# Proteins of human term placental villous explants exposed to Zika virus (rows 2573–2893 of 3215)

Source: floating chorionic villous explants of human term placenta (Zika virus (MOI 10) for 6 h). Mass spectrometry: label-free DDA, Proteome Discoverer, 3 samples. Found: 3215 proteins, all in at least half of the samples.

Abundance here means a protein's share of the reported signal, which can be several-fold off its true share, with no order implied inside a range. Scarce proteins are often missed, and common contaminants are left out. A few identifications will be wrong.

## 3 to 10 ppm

- ADGRL2
- ADPRS
- AKAP13
- AP1S1
- APPL1
- ARFGAP3
- ARHGAP4
- ARHGAP42
- ARHGEF1
- ARL6IP6
- ASCC3
- ASS1
- ATAD3B
- ATG7
- BABAM2
- BAZ1B
- BCL2L13
- BCR
- BPNT2
- BRIX1
- BTN2A1
- CCDC22
- CDC42BPG
- CDH13
- CDK2
- CGNL1
- CHMP2A
- CLASP1
- COPG2
- CPD
- CPS1
- CRELD1
- CRTAP
- CTCF
- CTR9
- DAGLB
- DAPK3
- DDX18
- DENND2B
- DFFA
- DGKA
- DNAJC1
- DNAJC9
- DOCK9
- DRAP1
- ECPAS
- EFCAB5
- EIF1B
- EIF4E
- EMC6
- EVA1B
- EXOSC6
- F5
- FAM162A
- FAM91A1
- FCGR1A
- GALK1
- GDPD5
- GIMAP8
- GJA1
- GMPPA
- GMPR2
- GNL1
- GOT1
- GPX4
- GRHL2
- GRIPAP1
- GSDMD
- GSTZ1
- H1-1
- HEXIM1
- HTRA1
- HTT
- IAH1
- IGF2
- IK
- INSR
- ITIH1
- ITSN1
- JAM2
- JPT2
- KPNA2
- LAMB4
- LARP7
- LIMCH1
- LSM14A
- MAGED2
- MAP2K3
- MAT2B
- MCFD2
- MEPCE
- MICAL1
- MICALL1
- MICU1
- MRGPRF
- MRPL38
- MRPL45
- MRPS17
- MRPS34
- MYO18A
- MYO5B
- NAA10
- NAA15
- NADK2
- NAPRT
- NDRG3
- NEDD4
- NHP2
- NIBAN1
- NIT2
- NOL9
- NOP10
- NOSTRIN
- NOVA2
- NRF1
- NSUN2
- NVL
- OCLN
- OSBPL10
- OSBPL11
- PAK4
- PALS1
- PARS2
- PARVB
- PDAP1
- PDGFRB
- PEG3
- PEPD
- PGAP6
- PLAC9
- PLEKHA7
- PNPO
- PPIH
- PPIL1
- PPOX
- PPP1R18
- PPP2R5E
- PRKCD
- PRMT5
- PTBP3
- PTCD3
- PTPN11
- PTPN23
- PTPRA
- PTRH2
- RAB5B
- RALGAPB
- RBM8A
- RBMS2
- REEP4
- REXO2
- RGN
- RHEB
- RNASET2
- RPL36AL
- RSRC2
- RUFY1
- SEC23IP
- SFXN2
- SGPL1
- SIGMAR1
- SLAIN2
- SLC1A3
- SLC25A20
- SLC27A4
- SLC38A10
- SLC9A1
- SMPD4
- SNW1
- SNX12
- SORT1
- SPAG9
- SPART
- SPTBN5
- SRSF5
- STAU1
- STX6
- SUGT1
- SUSD2
- TBCB
- TBXAS1
- TCHH
- TIMMDC1
- TIPRL
- TMX4
- TOR1A
- TP53I11
- TRIP10
- TSPAN9
- TST
- TTLL12
- TUBB2B
- TWF1
- UBA52
- UBE2O
- UBE2Z
- UBE4A
- UCHL5
- UFD1
- USP10
- USP47
- VKORC1L1
- VPS18
- WASHC4
- WDR11
- WRNIP1
- YTHDC1
- YY1
- ZC3HAV1
- ZDHHC20

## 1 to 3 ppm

- ABCB8
- ACSS2
- AGT
- AMPD2
- APPL2
- ARMC1
- ASMTL
- ATXN10
- BABAM1
- BCL7A
- BRK1
- CAP2
- CCDC93
- CLCN7
- CNOT9
- CNPY3
- COMTD1
- COX7A2L
- CPSF1
- CRNKL1
- CSNK1D
- CTPS1
- DDAH1
- DDRGK1
- DICER1
- DPP7
- EEFSEC
- EIF2B2
- EXOC6
- F13B
- FKBP9
- GDE1
- GDF15
- GLRX3
- GLS
- GSK3B
- IDE
- IRF2BPL
- ISCA2
- ITPRIP
- KANK1
- KLC4
- L2HGDH
- LARP4B
- LAS1L
- LGALS8
- LPL
- LRRFIP1
- MAD1L1
- MANF
- MAPK14
- MAPRE2
- MBNL3
- MFF
- MMAB
- MRPL50
- MTDH
- NAXE
- NCOA5
- NOP2
- NRBP1
- NUP50
- OAT
- OSBPL9
- P4HA2
- PAFAH1B3
- PAQR7
- PBDC1
- PCBP3
- PCK2
- PDCD10
- PFKP
- PGAM5
- PI4K2A
- PIGO
- POLDIP3
- PPIE
- PPP1R8
- PPP2CB
- PPP4R2
- PPP4R3A
- PSG7
- PSIP1
- PSMB10
- PSMB9
- RAB3A
- RAD23A
- RBM22
- RBM42
- RRAGC
- SCYL1
- SEPTIN4
- SH3BGRL2
- SH3BP1
- SLC12A9
- SLC25A10
- SPINT2
- STXBP1
- SUPT6H
- TAP1
- TBCEL
- UBE2G2
- UBLCP1
- VAMP5
- VAMP7
- VPS11
- WDR13
- WDR43
- WDR48
- ZC3HC1
- ZNF143